# Homo sapiens SASH3 SAM and SH3 domain-containing protein 3

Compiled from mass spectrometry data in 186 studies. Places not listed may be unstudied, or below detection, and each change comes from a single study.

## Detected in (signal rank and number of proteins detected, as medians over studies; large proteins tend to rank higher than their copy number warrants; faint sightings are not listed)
* KBM-7 cells | #560 of 7500 (1 study)
* RS4;11 cells | #650 of 5800 (1 study)
* HMy2.C1R cells | #770 of 7700 (1 study)
* microglia | #790 of 7200 (1 study)
* memory T cells | #740 of 5500 (1 study)
* peripheral blood mononuclear cells | #780 of 5900 (3 studies, 750 to 1600)
* CD3+ T cells | #570 of 3100 (1 study)
* spleen | #610 of 3200 (1 study)
* CCRF-CEM cells | #650 of 3600 (1 study)
* naive T cells | #800 of 5400 (1 study)
* conventional CD4+ T cells | #600 of 3000 (1 study)
* regulatory T cells | #640 of 3100 (1 study)
* PEER cells | #680 of 3400 (1 study)
* HPB-ALL cells | #710 of 3200 (1 study)
* SEM cells | #1100 of 8100 (1 study)
* CD4+ T cells | #1100 of 7700 (3 studies, 620 to 5000)
* mature monocyte-derived dendritic cells | #810 of 3800 (1 study)
* thymus | #730 of 3100 (1 study)
* JeKo-1 cells | #1000 of 5500 (1 study)
* MOLT-16 cells | #810 of 3400 (1 study)
* mobilized peripheral blood CD34+ cells | #1300 of 8300 (1 study)
* P12-ICHIKAWA cells | #820 of 3300 (1 study)
* CD8+ T cell clones | #760 of 2800 (1 study)
* SD-1 cells | #1100 of 5700 (1 study)
* LOUCY cells | #870 of 3600 (1 study)
* tonsil | #1000 of 5000 (1 study)
* MM.1S cells | #1100 of 5600 (8 studies, middle half 800 to 2000)
* naive B cells | #840 of 3300 (2 studies, 780 to 900)
* monocyte-derived macrophages | #960 of 4300 (7 studies, 750 to 1700)
* activated CD4+ T cells | #870 of 3400 (1 study)
* monocyte-derived mature dendritic cells | #930 of 3900 (1 study)
* umbilical cord blood | #700 of 2200 (1 study)
* HL-60 cells | #1000 of 4600 (2 studies, 930 to 1100)
* monocyte-derived mature dendritic cells (Homo sapiens with Human alphaherpesvirus 2) | #940 of 3900 (1 study)
* bronchoalveolar lavage fluid | #680 of 2000 (1 study)
* KG-1a cells | #1200 of 6000 (1 study)
* monocyte-derived dendritic cells | #710 of 2100 (1 study)
* ME-1 cells | #1200 of 5800 (1 study)
* leukemic stem/progenitor cells | #1400 of 7800 (1 study)
* AML blasts | #1200 of 5800 (2 studies, 760 to 1600)
* mature monocyte-derived dendritic cells (Homo sapiens with human herpesvirus 1) | #1000 of 3800 (1 study)
* blood neutrophils | #1000 of 3900 (8 studies, middle half 730 to 1500)
* monocyte-derived mature dendritic cells (Homo sapiens with Human alphaherpesvirus 1) | #1000 of 3900 (1 study)
* kidney cortex | #510 of 960 (1 study)
* monocytes | #900 of 2900 (4 studies, 610 to 1400)
* intermediate monocytes | #1100 of 4100 (1 study)
* NB4 cells | #1200 of 4900 (2 studies, 630 to 1800)
* iPSC-derived microglia | #1200 of 4800 (4 studies, 1000 to 3000)
* induced regulatory T cells | #1000 of 3500 (1 study)
* CD8+ T cells | #870 of 2400 (4 studies, 590 to 1700)
* HSB-2 cells | #1100 of 3300 (1 study)
* ALL-SIL cells | #1100 of 3300 (1 study)
* neutrophils | #1000 of 3100 (4 studies, 660 to 1700)
* peripheral blood leukocytes | #1200 of 4100 (1 study)
* MOLT-4 cells | #1400 of 5600 (2 studies, 1100 to 1800)
* iPSC-derived macrophages | #1300 of 4500 (4 studies, 1100 to 4200)
* CD4+CCR6+ T cells | #1400 of 5000 (1 study)
* low-density neutrophils | #1100 of 3200 (1 study)
* CD34+ hematopoietic stem/progenitor cells | #1700 of 7000 (1 study)
* mature monocyte-derived dendritic cells (Homo sapiens with human herpesvirus 2) | #1200 of 3800 (1 study)
* Ramos cells | #1500 of 5500 (4 studies, 1400 to 1800)
* Jurkat cells | #1600 of 5900 (18 studies, middle half 1000 to 1800)
* gingival crevicular fluid (Homo sapiens with microbial community) | #1000 of 2500 (1 study)
* SKM-1 cells | #1600 of 6000 (1 study)
* MM6 cells | #1600 of 5900 (1 study)
* KG-1 cells | #1700 of 6000 (1 study)
* AML cells | #1700 of 6000 (3 studies, 600 to 2900)
* NALM-6 cells | #2000 of 8100 (1 study)
* Mono-Mac-6 cells | #1700 of 6000 (1 study)
* T cells | #1400 of 3700 (7 studies, 900 to 2700)
* U937 cells | #1600 of 5400 (6 studies, 1100 to 2600)
* pelvis bone marrow | #1700 of 5500 (1 study)
* OCI-AML3 cells | #1500 of 4300 (3 studies, 1500 to 1700)
* THP-1 macrophages | #1400 of 4000 (6 studies, 920 to 3300)
* SupT1 cells | #1100 of 2300 (1 study)
* KARPAS-45 cells | #1400 of 3400 (1 study)
* lymphoblastoid cells | #1500 of 3600 (2 studies, 1300 to 1700)
* CD34+ bone marrow cells | #1600 of 4100 (1 study)
* CD8+ CAR-T cells | #2000 of 6400 (1 study)
* C1R cells | #1200 of 2200 (1 study)
* drain fluid | #990 of 1500 (1 study)
* monocytes (Homo sapiens with Zika virus) | #1400 of 2800 (1 study)
* chronic lymphocytic leukemia cells | #1600 of 3800 (3 studies, 950 to 2100)
* peripheral blood leukemia cells | #2100 of 5600 (3 studies, 1600 to 2800)
* T-ALL cells | #2400 of 7500 (1 study)
* bone marrow leukemic blasts | #1300 of 2200 (1 study)
* PL-21 cells | #2200 of 5700 (1 study)
* OCI-AML5 cells | #2200 of 5900 (1 study)
* TEX cells | #2400 of 6800 (1 study)
* macrophages | #1800 of 3600 (2 studies, 1500 to 2000)
* circulating osteoprogenitor cells | #1600 of 2900 (1 study)
* vertebra bone marrow | #2200 of 5400 (1 study)
* U1 cells (Homo sapiens with Human immunodeficiency virus 1) | #2400 of 6400 (1 study)
* B cells | #2000 of 4400 (2 studies, 1300 to 2800)
* MUTZ-3 cells | #2000 of 4200 (1 study)
* SET-2 cells | #2500 of 5900 (1 study)
* PLB-985 cells | #2500 of 5900 (1 study)
* peripheral blood AML blasts | #2600 of 5500 (1 study)
* MOLM-13 cells | #2700 of 5800 (3 studies, 560 to 3000)
* OCI-AML2 cells | #2600 of 5200 (2 studies, 2100 to 3100)
* MV4-11 cells | #2900 of 6700 (4 studies, 2700 to 3900)
* pelvis | #2700 of 5400 (1 study)
* HEL92.1.7 cells | #2800 of 5800 (1 study)
* EOL-1 cells | #2900 of 5900 (1 study)
* lung | #3700 of 9800 (2 studies, 2500 to 5000)
* CD4+ CAR-T cells | #2700 of 5100 (1 study)
* acute myeloid leukemia cells | #2600 of 4300 (1 study)
* ML-2 cells | #3000 of 5800 (1 study)
* SIG-M5 cells | #3000 of 5800 (1 study)
* THP-1 cells | #3300 of 6100 (5 studies, 2000 to 3900)
* iPSC-derived cardiomyocytes | #3300 of 6000 (1 study)
* colorectal tumor | #4300 of 10000 (1 study)
* Burkitt lymphoma tumor | #3000 of 4900 (1 study)
* lymphoma cell lines | #4200 of 9100 (1 study)
* skull bone marrow | #2900 of 4300 (1 study)
* bone marrow plasma cells | #3500 of 5900 (1 study)
* pleura | #3400 of 5500 (1 study)
* metastatic pancreatic ductal adenocarcinoma tumor | #3800 of 7000 (1 study)
* colon | #3500 of 5800 (2 studies, 2900 to 4200)
* breast tumor | #3300 of 4900 (1 study)
* vertebra | #3600 of 5700 (1 study)
* pancreatic tumor | #4300 of 8200 (2 studies, 4100 to 4400)
* liver metastasis | #4000 of 7000 (1 study)
* colon mucosa | #3300 of 4900 (1 study)
* head and neck squamous cell carcinoma tumor | #5000 of 9200 (1 study)
* ovarian tumor | #5200 of 8900 (1 study)
* melanoma | #4800 of 7300 (1 study)
* OCI-Ly1 cells | #5200 of 7900 (1 study)
* RC-K8 cells | #5300 of 7800 (1 study)

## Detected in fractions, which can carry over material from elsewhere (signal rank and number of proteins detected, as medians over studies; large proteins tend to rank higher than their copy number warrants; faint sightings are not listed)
* KG-1a cells, SMA-resistant membranes | #470 of 2700 (1 study)
* Jurkat cells, extracellular vesicles | #1100 of 4600 (1 study)

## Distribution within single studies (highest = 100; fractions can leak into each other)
* haematopoietic and lymphoid cancer cell lines 100, upper aerodigestive tract cancer cell lines 7, kidney cancer cell lines 6, large intestine cancer cell lines 5, down to endometrium cancer cell lines 3
* RS4;11 cells 100, SD-1 cells 53, ME-1 cells 50, KG-1a cells 49, down to Kasumi-1 cells 2
* DND-41 cells 100, Kasumi-10 cells 96, MOLT-13 cells 93, NALL-1 cells 85, down to A3 cells 37
* Jurkat cells 100
* NOMO-1 cells 100, MOLM-16 cells 10

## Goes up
* TGS1 knockdown vs control shRNA — human acute myeloid leukaemia cells — 1.6× (n=3)
* EBV infection (2 days) vs uninfected — primary B cells isolated from human peripheral blood and cultured — 1.3× (n=3)
* 24 h after induction vs uninduced, both DMSO vehicle — chromatin fraction of human BLaER1 cells — 1.9× (n=3)
* TWS119 (7 µmol/L) vs DMSO — chronically stimulated human primary CD8+ T cells expanded in culture — 2× (n=3)
* sodium butyrate (0.5 mM, 5 days) vs undifferentiated — human HL-60 clone 15 cells — 2× (n=4)
* sodium butyrate plus IL-5 (5 days) vs undifferentiated — human HL-60 clone 15 cells — 1.9× (n=4)
* lymphocyte-rich hepatocellular carcinoma vs adjacent normal tissue — formalin-fixed paraffin-embedded liver tissue from patients with hepatocellular carcinoma — 1.9× (n=13)
* autoimmune hepatitis vs metabolic dysfunction-associated steatotic liver disease — liver tissue of adults — 1.6× (n=15)
* periprosthetic joint infection vs non-infectious arthroplasty failure — sonicate fluid from arthroplasty components removed at revision surgery from people — 2.6× (n=24)
* PMA-differentiated M0 macrophages vs undifferentiated THP-1 monocytes — PMA-differentiated human THP-1 macrophages vs human THP-1 cells — 4.1× (n=3)
* type B3 thymoma vs type A thymoma — human thymus tissue — 5.6× (n=5)
* prostratin vs untreated — human U937 promonocytic cells — 1.3× (n=3)

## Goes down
* EBV infection (14 days) vs uninfected — primary B cells isolated from human peripheral blood and cultured — 1.4× (n=3)
* EBV infection (28 days) vs uninfected — primary B cells isolated from human peripheral blood and cultured — 1.7× (n=3)
* ARDS vs healthy control — sorted CD14++CD16- classical blood monocytes of adults — 3.1× (n=4)
* stimulation (anti-CD3/CD28, IL-12, IL-18, 18 h) vs IL-2 only — IL-2 expanded human MAIT cells isolated from blood and cultured — 1.8× (n=4)
* M1 polarization (LPS + IFN-gamma) vs M2 polarization (IL-4 + IL-13) — in vitro polarized macrophages derived from blood monocytes of healthy donors — 1.8× (n=3)
* chronic vs acute stimulation at day 8 — in vitro stimulated primary human T cells — 2.4× (n=3)
* 20 nm ammonium gold nanoparticles (15 µg/mL, 24 h) vs untreated — undifferentiated human THP-1 monocytic cells — 2× (n=3)

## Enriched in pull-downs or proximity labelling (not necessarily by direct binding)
* nanoparticle set B enrichment vs no nanoparticles — human cerebrospinal fluid peptides in the flow-through of mixed-mode anion exchange glycopeptide enrichment — quantified only in Nanoparticle B (n=2)
* Kv1.3-TurboID fusion pull-down vs non-TurboID control pull-down — streptavidin pull-downs of biotinylated proteins from human Jurkat T cells — quantified only in Kv1.3-TurboID (n=3)

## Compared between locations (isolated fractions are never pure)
* nucleus vs cytosol, resting cells — Homo sapiens CD4+ T cells — 2.4× lower (n=3)
* membrane/organelle fraction vs cytosol, resting cells — Homo sapiens CD4+ T cells — 2.3× lower (n=3)
* CD8+ T cells vs B cells — Homo sapiens — 2× higher (n=4)
* skull vs pelvis — Homo sapiens — 1.7× lower (n=15)

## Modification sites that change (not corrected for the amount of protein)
* S10 phosphorylation (O75995): 30 min anti-IgM stimulation vs unstimulated, both with DMSO solvent — human BL-2 Burkitt lymphoma cells — 1.7× higher (n=2)
* S110 phosphorylation (O75995): 30 min anti-IgM stimulation vs unstimulated, both with DMSO solvent — human BL-2 Burkitt lymphoma cells — 1.9× lower (n=2)
* S142 phosphorylation (O75995): 18 nM carfilzomib (24 h) vs DMSO — human MM.1S multiple myeloma cells — 3.9× lower (n=3)
* S25 phosphorylation (O75995): overnight delay vs direct processing, both snap-frozen — mononuclear cells from acute myeloid leukemia patient blood, snap-frozen — 4.8× higher (n=2)
* S25 phosphorylation (O75995): 18 nM carfilzomib (24 h) vs DMSO — human MM.1S multiple myeloma cells — 12× lower (n=3)
* S26 phosphorylation (O75995): 18 nM carfilzomib (24 h) vs DMSO — human MM.1S multiple myeloma cells — 5.2× lower (n=3)
* S27 phosphorylation (O75995): overnight delay vs direct processing, both snap-frozen — mononuclear cells from acute myeloid leukemia patient blood, snap-frozen — 2.3× higher (n=2)
* S34 phosphorylation (O75995): 30 min anti-IgM stimulation vs unstimulated, both with DMSO solvent — human BL-2 Burkitt lymphoma cells — 1.5× higher (n=2)
* S34 phosphorylation (O75995): overnight delay vs direct processing, both snap-frozen — mononuclear cells from acute myeloid leukemia patient blood, snap-frozen — 5.6× higher (n=2)
* S349 phosphorylation (O75995): SCF (8 min) vs untreated — human skin-derived mast cells cultured from skin — 3.6× higher (n=3)
* S349 phosphorylation (O75995): SCF (30 min) vs untreated — human skin-derived mast cells cultured from skin — 5.6× higher (n=3)
* S349 phosphorylation (O75995): SCF (8 min) vs untreated — human skin-derived mast cells cultured from foreskin tissue — 3.6× higher (n=3)
* S349 phosphorylation (O75995): SCF (30 min) vs untreated — human skin-derived mast cells cultured from foreskin tissue — 5.6× higher (n=3)
* S349 phosphorylation (O75995): additional 10% serum (10 min) vs untreated — human SU-DHL-4 cells — 2.7× higher (n=4)
* S37 phosphorylation (O75995): 30 min anti-IgM stimulation vs unstimulated, both with DMSO solvent — human BL-2 Burkitt lymphoma cells — 1.5× higher (n=2)
* S38 phosphorylation (O75995): 30 min anti-IgM stimulation vs unstimulated, both with DMSO solvent — human BL-2 Burkitt lymphoma cells — 1.6× higher (n=2)
* S38 phosphorylation (O75995): SCF (8 min) vs untreated — human skin-derived mast cells cultured from skin — 5.6× higher (n=3)
* S38 phosphorylation (O75995): SCF (30 min) vs untreated — human skin-derived mast cells cultured from skin — 5× higher (n=3)
* S38 phosphorylation (O75995): SCF (8 min) vs untreated — human skin-derived mast cells cultured from foreskin tissue — 5.6× higher (n=3)
* S38 phosphorylation (O75995): SCF (30 min) vs untreated — human skin-derived mast cells cultured from foreskin tissue — 5× higher (n=3)
* S42 phosphorylation (O75995): 30 min anti-IgM stimulation vs unstimulated, both with DMSO solvent — human BL-2 Burkitt lymphoma cells — 1.6× higher (n=2)
* S42 phosphorylation (O75995): overnight delay vs direct processing, both snap-frozen — mononuclear cells from acute myeloid leukemia patient blood, snap-frozen — 4.9× higher (n=2)
* S42 phosphorylation (O75995): z-VAD-FMK added to carfilzomib vs carfilzomib alone — human MM.1S multiple myeloma cells — 1.7× higher (n=3)
* S42 phosphorylation (O75995): SCF (8 min) vs untreated — human skin-derived mast cells cultured from skin — 3.7× higher (n=3)
* S42 phosphorylation (O75995): SCF (30 min) vs untreated — human skin-derived mast cells cultured from skin — 3.4× higher (n=3)
* S42 phosphorylation (O75995): SCF (8 min) vs untreated — human skin-derived mast cells cultured from foreskin tissue — 3.7× higher (n=3)
* S42 phosphorylation (O75995): SCF (30 min) vs untreated — human skin-derived mast cells cultured from foreskin tissue — 3.4× higher (n=3)
* S97 phosphorylation (O75995): 30 min anti-IgM stimulation vs unstimulated, both with DMSO solvent — human BL-2 Burkitt lymphoma cells — 3.2× lower (n=2)
* T61 phosphorylation (O75995): 30 min anti-IgM stimulation vs unstimulated, both with DMSO solvent — human BL-2 Burkitt lymphoma cells — 1.9× lower (n=2)
* Y189 tyrosine phosphorylation (O75995): CSK inhibitor (15 min) vs DMSO — human DOHH2 B-cell lymphoma cells — 2.1× higher (n=3)
* Y189 tyrosine phosphorylation (O75995): 3-IB-PP1 (120 min) vs DMSO — human TMD8 B-cell lymphoma cells expressing analog-sensitive CSK-T266G — 1.8× lower (n=2)
* Y189 tyrosine phosphorylation (O75995): CSK inhibitor (15 min) vs DMSO — human TMD8 B-cell lymphoma cells — 2.9× higher (n=3)
* Y189 tyrosine phosphorylation (O75995): CSK inhibitor (120 min) vs DMSO — human TMD8 B-cell lymphoma cells — 2.8× lower (n=3)